# Danio rerio clybl Citramalyl-CoA lyase, mitochondrial

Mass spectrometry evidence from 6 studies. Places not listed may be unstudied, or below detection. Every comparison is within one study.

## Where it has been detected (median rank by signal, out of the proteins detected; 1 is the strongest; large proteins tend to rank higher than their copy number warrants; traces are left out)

ventricle: #490 of 5000 (1 study)
atrium: #780 of 5300 (1 study)
liver: #1200 of 5200 (1 study)
larval trunk: #1800 of 5700 (1 study)
sperm: #1700 of 4700 (1 study)
embryo: #1800 of 3800 (1 study)

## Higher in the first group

zebrafish PAC2 embryonic cell line cultured cells | day 28 (late stationary phase) vs day 4 (early exponential phase) | 1.8× (n=3)
zebrafish PAC2 embryonic cell line cultured cells | day 18 (early stationary phase) vs day 7 (mid-exponential phase) | 1.6× (n=3)